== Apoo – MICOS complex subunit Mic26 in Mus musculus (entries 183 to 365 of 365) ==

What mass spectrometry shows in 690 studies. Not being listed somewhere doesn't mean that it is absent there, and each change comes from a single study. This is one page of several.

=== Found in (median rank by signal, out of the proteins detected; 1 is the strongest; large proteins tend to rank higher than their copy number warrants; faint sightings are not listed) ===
forepaw | #1300 of 1800 (1 study)
osteoclasts | #1700 of 3400 (1 study)
cancer-associated fibroblasts | #2200 of 5500 (1 study)
mast cells | #2400 of 6600 (1 study)
bone marrow-derived dendritic cells | #1600 of 2900 (2 studies, 1300 to 2000)
calvarial osteoblasts | #2100 of 4800 (1 study)
lung tumor | #2200 of 5000 (2 studies, 1900 to 2400)
testis | #2200 of 5200 (9 studies, middle half 1700 to 2500)
colon epithelial cells | #2200 of 4700 (5 studies, 720 to 2700)
NCU10K cells | #1900 of 3600 (1 study)
neural stem cells | #2600 of 6500 (2 studies, 2600 to 2700)
hippocampal graft (Homo sapiens with Mus musculus) | #2800 of 7600 (1 study)
CD4+ T cells | #2700 of 7100 (5 studies, 560 to 3600)
tenocytes | #2600 of 6200 (1 study)
Ba/F3 cells | #2300 of 4900 (3 studies, 1800 to 2900)
spermatogonia | #2500 of 5900 (2 studies, 2500 to 2600)
mIMCD3 cells | #2400 of 5400 (1 study)
NIH-3T3 cells | #2500 of 5700 (5 studies, 2100 to 4100)
marginal zone B cells | #2300 of 4900 (1 study)
splenic marginal zone B cells | #2300 of 4900 (1 study)
small cell lung cancer cells | #2500 of 5700 (1 study)
bone marrow | #2200 of 4400 (4 studies, 1300 to 3000)
reprogrammed hepatocytes | #2100 of 3800 (1 study)
tendon | #2100 of 3600 (1 study)
proximal colon | #2700 of 5900 (1 study)
sublingual gland | #2200 of 3900 (1 study)
MutuDC cells | #2800 of 6400 (1 study)
blood myeloid cells | #2700 of 6000 (1 study)
fibroblasts | #2800 of 6400 (2 studies, 2400 to 3200)
spinal cord macrophages | #3200 of 8400 (1 study)
alveolar type 2 cells | #2200 of 3700 (1 study)
embryonic stem cells | #2600 of 5300 (18 studies, middle half 1500 to 3000)
alveolar macrophages | #2300 of 4000 (1 study)
CLU177 cells | #2300 of 4100 (1 study)
cultured hippocampal neurons | #2500 of 4400 (1 study)
distal colon | #2900 of 6000 (1 study)
activated splenocytes | #2700 of 5000 (1 study)
NSC-34 cells | #3000 of 6300 (1 study)
T cells | #3000 of 6100 (3 studies, 2500 to 3400)
lymph node T cells | #3200 of 7000 (1 study)
liver sinusoidal endothelial cells | #3200 of 6500 (1 study)
cytotoxic T cells | #3200 of 6600 (5 studies, 2800 to 3800)
pericytes | #2800 of 5000 (1 study)
peritoneal exudate cells | #2800 of 4700 (1 study)
cortical astrocytes | #3300 of 6500 (1 study)
peritoneal mast cells | #2800 of 4700 (1 study)
skin fibroblasts | #3000 of 5400 (1 study)
cortical cultures | #2700 of 4200 (1 study)
spleen B cells | #3200 of 5900 (2 studies, 3100 to 3300)
LLC cells | #3100 of 5500 (1 study)
immortalized macrophages | #3000 of 4900 (1 study)
lung neutrophils | #2800 of 4200 (1 study)
B16 cells | #3300 of 5600 (1 study)
ileum | #3500 of 6100 (1 study)
N9 microglia | #3600 of 6300 (1 study)
podocytes | #3900 of 7400 (1 study)
B16-F10 cells | #3900 of 7400 (1 study)
preosteoclasts | #3400 of 5600 (1 study)
B cells | #3600 of 6000 (1 study)
somites | #4100 of 7500 (1 study)
activated B cells | #4200 of 7800 (2 studies)
Th17 cells | #3700 of 6000 (1 study)
lung fibroblasts | #4000 of 7100 (1 study)
CGR8 cells | #3700 of 6000 (1 study)
gastruloids | #3500 of 5000 (1 study)
head | #3900 of 5800 (1 study)
anterior presomitic mesoderm | #4500 of 7500 (1 study)
embryo head | #4500 of 7400 (1 study)
posterior presomitic mesoderm | #4600 of 7400 (1 study)
bone marrow inflammatory monocytes | #4600 of 6700 (1 study)
ML-1 cells | #4700 of 7000 (1 study)
blood progenitor cells | #5600 of 8300 (1 study)

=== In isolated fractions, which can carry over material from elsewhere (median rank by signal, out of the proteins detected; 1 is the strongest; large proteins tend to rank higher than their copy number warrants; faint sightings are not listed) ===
brown adipocytes, mitochondria | #94 of 3200 (1 study)
skeletal muscle, soluble fraction | #200 of 3100 (1 study)
heart, mitochondria | #150 of 1200 (12 studies, middle half 120 to 180)
heart, membranes | #290 of 3800 (2 studies, 180 to 410)
brain, mitochondria | #250 of 2400 (3 studies, 78 to 690)
brain and spinal cord, myelin | #410 of 4400 (1 study)
cerebral cortex, synaptosomes | #570 of 8100 (1 study)
hippocampus, autophagic vesicles | #290 of 1800 (1 study)
kidney tubular epithelial cells, mitochondria | #260 of 1400 (1 study)
hippocampus, P2 membrane fraction | #400 of 2900 (1 study)
brown adipose tissue, mitochondria | #260 of 1100 (6 studies, 160 to 960)
inferior colliculus, synaptosome-enriched P2 fraction | #560 of 4700 (1 study)
heart, integral membranes | #280 of 1100 (1 study)
retina, membranes | #440 of 2600 (2 studies, 290 to 590)
heart, decellularized extracellular matrix | #450 of 2600 (1 study)
striatum, synaptic mitochondria | #280 of 1000 (1 study)
skeletal muscle, mitochondria | #290 of 1000 (1 study)
hippocampus, synaptosomes | #500 of 3100 (5 studies, 140 to 790)
mesothelial cells, membranes | #750 of 6000 (1 study)
striatum, synaptic membranes | #520 of 2700 (2 studies, 320 to 730)
synaptosomes | #580 of 3000 (1 study)
striatum, synaptosomes | #970 of 7800 (1 study)
kidney, mitochondria | #450 of 1600 (1 study)
brain microvessels, microvascular fragments | #1100 of 9100 (1 study)
liver, membranes | #630 of 2400 (1 study)
retina photoreceptor segments, photoreceptor segments | #720 of 3000 (1 study)
brain, synaptic vesicles | #760 of 3100 (1 study)
bone marrow, membranes | #1300 of 8500 (1 study)
gastrocnemius muscle, soluble fraction | #930 of 4300 (1 study)
cortical neuron soma, soma | #1100 of 5800 (1 study)
striatum synaptosomes, synaptosomes | #750 of 2500 (1 study)
frontal cortex, synaptosomes | #820 of 3000 (1 study)
brain, synaptoneurosomes | #990 of 4300 (1 study)
cortical neuron neurites, neurites | #1000 of 4500 (1 study)
cerebral cortex, synaptoneurosomes | #1200 of 5500 (2 studies, 380 to 2100)
kidney, nuclear extract | #1500 of 7200 (1 study)
C2C12 cells, cytoplasm | #1500 of 6900 (1 study)
embryonic stem cells, nucleus | #1600 of 6700 (1 study)
liver, cytoplasm | #1700 of 6600 (1 study)
cerebral cortex, cytosol | #2400 of 8200 (1 study)

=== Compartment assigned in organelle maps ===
mitochondrion | cortical neurons, liver, E14TG2a cells

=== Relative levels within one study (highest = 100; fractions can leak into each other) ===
heart mitochondria 100, brown adipose tissue mitochondria 55, kidney mitochondria 43, liver mitochondria 10
right ventricle 100, left ventricle 79, left atrium 42, right atrium 39
kidney 100, lung 25, thymus 7
skeletal muscle 100, muscle-tendon junction 91, tendon 25
kidney 100, brain 89, liver 49
heart 100, skeletal muscle 35, brain 34, stomach 20, down to bone marrow 4
dorsal spinal cord 100, dorsal root ganglion 43, sciatic nerve 42, paw skin 25
fractions of neural stem cells: whole 100, nucleus 99, cytosol 45
fractions of 4T1 cells: blebbisomes 100, motile vesicles 55, 2800 g pellet 53, large extracellular vesicles 8, down to small extracellular vesicles 1

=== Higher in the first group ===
GATA-2 -77 enhancer mutant vs wild type, in FACS-sorted blood progenitor cells from mice: 1.8x (n=3)
4 weeks vs 1 week of age, in brain of C57BL/6J mice: 2.3x (n=9)
Clpp knockout plus Lonp1 knockdown vs control, in immortalized mouse embryonic fibroblasts: quantified only in CLPP KO + LONP1 KD (n=3)
Lonp1 siRNA knockdown vs non-targeting siRNA, both in Clpp knockout cells, in immortalized mouse embryonic fibroblasts: quantified only in CLPP KO + LONP1 KD (n=3)
48 h vs 0 h, in mouse embryonic stem cell-derived gastruloids: 1.5x (n=3)
LPS (6 h) vs untreated, in immortalized mouse macrophages (wild type): 1.6x (n=3)
4 weeks vs 1 week of age, in kidney of C57BL/6J mice: 3.4x (n=10)
NPLC0393 vs no NPLC0393, both with CCl4, in liver of male C57BL/6 mice: 2.2x (n=3)
IMT vs vehicle, both on a high-fat diet, in liver tissue of adult male C57BL/6N mice on a high-fat diet: 1.5x (n=3)
IMT vs vehicle, both on a chow diet, in ultrapure mitochondria isolated from liver of adult male C57BL/6N mice on a chow diet: 1.7x (n=3)
IMT vs vehicle, both on a high-fat diet, in ultrapure mitochondria isolated from liver of adult male C57BL/6N mice on a high-fat diet: 1.7x (n=3)
4 weeks vs 1 week of age, in liver of C57BL/6J mice: 1.6x (n=10)
liver-specific Lonp1 knockout vs wild type, in liver of mice: 2.2x (n=3)
IgE and IL-33 vs untreated, in cultured primary mouse mast cells: 1.5x (n=4)
IgE, IL-4 and IL-33 vs untreated, in cultured primary mouse mast cells: 1.6x (n=4)
RNF185 shRNA knockdown vs empty pLKO vector control, in mouse prostate cancer MPC3 cells: quantified only in RNF185 knockdown (n=3)
24 h 2D culture of primary hepatocytes vs whole liver, in primary hepatocytes isolated from liver of adult male C57BL/6NTac mice and 2D-cultured vs liver of adult male C57BL/6NTac mice: 1.6x (n=8)
cold (5 °C) vs thermoneutral (30 °C), 3 weeks, in subcutaneous white adipose tissue of male C57BL/6J mice: 4.3x (n=5)

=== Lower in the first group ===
adenine-induced chronic kidney disease vs control diet, both vehicle-treated, in tibial bone marrow of adult male C57BL/6JCrl mice: 1.5x (n=5)
Citrobacter rodentium infection (14 days) vs uninfected, in Dhps floxed mice, in isolated colonic epithelial cells of mice: 4.4x (n=4)
wild-type C. rodentium-attached cells (6 dpi) vs uninfected, in EpCAM+ colonic epithelial cells sorted from distal colon of C57BL/6 mice: 1.8x (n=3)
CRM12 C. rodentium-attached cells (6 dpi) vs uninfected, in EpCAM+ colonic epithelial cells sorted from distal colon of C57BL/6 mice: 1.5x (n=3)
Usp30 knockout vs wild type, IL-2 maintained, in in vitro activated cytotoxic T lymphocytes from mouse, maintained in IL-2: 4x (n=4)
Usp30 knockout vs wild type, both restimulated with anti-CD3 for 4.5 h, in in vitro activated cytotoxic T lymphocytes from mouse, maintained in IL-2: 3.6x (n=4)
Usp30 knockout vs wild type, both restimulated with anti-CD3 for 4.5 h plus cycloheximide, in in vitro activated cytotoxic T lymphocytes from mouse, maintained in IL-2: 3.3x (n=4)
8 weeks high-fat diet vs 8 weeks regular chow, in epididymal visceral white adipose tissue of mice: 2.5x (n=5)
4 weeks high-fat diet then 4 weeks chow vs 8 weeks regular chow, in epididymal visceral white adipose tissue of mice: 1.9x (n=5)
medium from Atg7 knockout adipocytes vs medium from wild type adipocytes, both on high-fat diet, in medium conditioned for 24 h by gonadal white adipose tissue adipocytes from high-fat-diet-fed mice: 1.5x (n=4)
heterozygous Chchd10 mutant knock-in vs wild type, in heart tissue of mice: 2.1x (n=4)
wild-type Citrobacter rodentium infection vs uninfected, in intestinal epithelial cells isolated from the colon of mice: 1.4x (n=2)
unilateral ureteral obstruction vs sham operation, in kidney of adult mice: 3.7x (n=5)
CCl4 vs olive oil control, in liver of male C57BL/6 mice: 1.5x (n=3)
Ndufs4 knockout vs non-targeting control, in allograft tumors of mouse melanoma cells grown in C57BL/6 mice: 1.4x (n=4)
smooth muscle-specific LRP1 knockout vs wild type, in superior mesenteric artery of 14-week-old mice: 2.1x (n=4)

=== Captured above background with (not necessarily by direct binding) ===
Tfam-FLAG vs wild-type anti-FLAG pull-down, high-salt buffer, in anti-FLAG pull-downs from crude mitochondria of colon of 13-week-old mice: quantified only in FLAG high salt (n=4)
photocatalyst CAT-S labeling vs no-catalyst control, in streptavidin pull-downs of mitochondrial proximity-labeled proteins from dissociated kidney cells of healthy C57BL/6 mice: 3.3x (n=3)

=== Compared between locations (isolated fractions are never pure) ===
MoVes vs small EVs, in extracellular vesicles from mouse 4T1 breast cancer cells: 67x higher (n=3)
MoVes vs large EVs, in extracellular vesicles from mouse 4T1 breast cancer cells: 5.9x higher (n=3)
abscess interface vs cortex, 10 days post infection, in Mus musculus: 7.4x lower (n=2)
pericentric heterochromatin vs whole nuclei, brain, in Mus musculus brain: quantified only in brain nuclei (n=3)
isolated brain endothelial cells vs full brain tissue, in Mus musculus: 1.7x lower (n=4)
dorsal spinal cord vs dorsal root ganglia, in Mus musculus: 2x higher (n=6)
heart vs brown adipose tissue, in Mus musculus mitochondria: 2x higher (n=5)
heart vs skeletal muscle, in Mus musculus: 1.4x higher (n=4)
kidney vs liver, in Mus musculus mitochondria: 3.2x higher (n=5)
kidney vs liver, ZT4, in Mus musculus nuclear extract: 2.5x higher (n=3)
kidney vs liver, ZT7, in Mus musculus nuclear extract: 4.3x higher (n=3)
kidney vs liver, ZT10, in Mus musculus nuclear extract: 2.1x higher (n=3)
abscess vs cortex, 10 days post infection, in Mus musculus: 9.8x lower (n=2)
left atrium vs left ventricle, in heart tissue of mice: 1.8x lower (n=3)
liver vs heart, in Mus musculus mitochondria: 9.7x lower (n=5)
liver vs brain, in Mus musculus: 1.6x lower (n=2)
liver vs brain, in Mus musculus: 1.8x lower (n=2)
lung vs kidney, in Mus musculus: 4.5x lower (n=3)
lung vs liver, ZT7, in Mus musculus nuclear extract: 1.7x higher (n=3)
lung vs liver, ZT10, in Mus musculus nuclear extract: 2x lower (n=3)
nucleus vs cytosol, in mouse neural stem cells: 2.1x higher (n=4)
outer nuclear layer vs photoreceptor segments, in control mice, in Mus musculus: 15x lower (n=6)
right atrium vs right ventricle, in heart tissue of mice: 2.6x lower (n=3)
tendon vs central muscle, in soleus muscle of mice, dissected into parts: 3.9x lower (n=4)
tendon vs muscle-tendon junction, in soleus muscle of mice, dissected into parts: 3.9x lower (n=4)